Mus musculus Styxl2 – Serine/threonine/tyrosine-interacting-like protein 2

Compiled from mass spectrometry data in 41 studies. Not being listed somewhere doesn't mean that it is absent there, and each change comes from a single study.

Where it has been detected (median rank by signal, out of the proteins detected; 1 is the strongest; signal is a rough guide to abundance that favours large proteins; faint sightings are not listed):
• diaphragm | #1500 of 6100 (1 study)
• C2C12 myotubes | #1900 of 5300 (2 studies, 1600 to 2200)
• muscle-tendon junction | #1900 of 3400 (1 study)
• skeletal muscle | #2000 of 3800 (5 studies, 930 to 2600)
• heart left ventricle | #2300 of 5000 (3 studies, 1700 to 2600)
• tibialis anterior muscle | #1900 of 3000 (1 study)
• muscle stem cells | #2800 of 6900 (1 study)
• heart | #2400 of 4800 (11 studies, middle half 1900 to 2900)
• cardiac outflow tract | #2800 of 6200 (1 study)
• soleus muscle | #2800 of 4900 (4 studies, 2400 to 3200)
• primary myoblasts | #2900 of 5000 (2 studies, 2800 to 3000)
• left ventricle | #3200 of 4900 (1 study)
• left atrium | #3400 of 5500 (1 study)
• right atrium | #3600 of 5500 (1 study)
• embryonic fibroblasts | #4600 of 7900 (2 studies, 4300 to 5000)
• C2C12 cells | #4600 of 7200 (1 study)
• embryonic stem cells | #4900 of 7200 (3 studies, 2300 to 4900)

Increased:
• mouse embryonic stem cells (E14TG2a) differentiated towards epiblast-like cells | 24 h of epiblast-like cell induction vs untreated | 4.5-fold (n=4)
• hearts of 26-day-old Bud23 fl/fl mice | Bud23 knockout (Mck-Cre) vs Cre-negative littermate control | quantified only in Bud23 knockout (n=3)
• heart of young mice | cardiac-specific Cox10 knockout vs wild type | 1.4-fold (n=5)
• hearts of mice | Rbm20-R636Q homozygous (DCM) vs wild type, both given PBS | 1.4-fold (n=4)
• hearts of adult C57BL/6J mice | Alpk3 W1538X mutant (control AAV9) vs wild type | 1.6-fold (n=5)

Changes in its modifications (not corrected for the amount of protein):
• S429 phosphorylation (Q148W8): mouse embryonic stem cells (E14TG2a) differentiated towards epiblast-like cells | 30 min of epiblast-like cell induction vs untreated | 3.6-fold higher (n=4)
• S429 phosphorylation (Q148W8): mouse embryonic stem cells (E14TG2a) differentiated towards epiblast-like cells | 1 h of epiblast-like cell induction vs untreated | 4.7-fold higher (n=4)
• S429 phosphorylation (Q148W8): mouse embryonic stem cells (E14TG2a) differentiated towards epiblast-like cells | 6 h of epiblast-like cell induction vs untreated | 9.8-fold higher (n=4)
• S429 phosphorylation (Q148W8): mouse embryonic stem cells (E14TG2a) differentiated towards epiblast-like cells | 24 h of epiblast-like cell induction vs untreated | 7.8-fold higher (n=4)
• S432 phosphorylation (Q148W8): mouse embryonic stem cells (E14TG2a) differentiated towards epiblast-like cells | 30 min of epiblast-like cell induction vs untreated | quantified only in 30 min (n=4)
• S432 phosphorylation (Q148W8): mouse embryonic stem cells (E14TG2a) differentiated towards epiblast-like cells | 6 h of epiblast-like cell induction vs untreated | quantified only in 6 h (n=4)
• S436 phosphorylation (Q148W8): mouse embryonic stem cells (E14TG2a) differentiated towards epiblast-like cells | 30 min of epiblast-like cell induction vs untreated | quantified only in 30 min (n=4)
• S966 phosphorylation (Q148W8): left ventricle tissue of adult mice | enalapril and metoprolol vs saline, in sham-operated mice | 1.6-fold lower (n=6)
• T427 phosphorylation (Q148W8): muscle bundles of mice | compound 258 (2 h) vs vehicle (2 h) | 2.4-fold higher (n=5)
• T427 phosphorylation (Q148W8): muscle bundles of mice | compound 258 (30 min) vs vehicle (30 min) | 5.3-fold higher (n=5)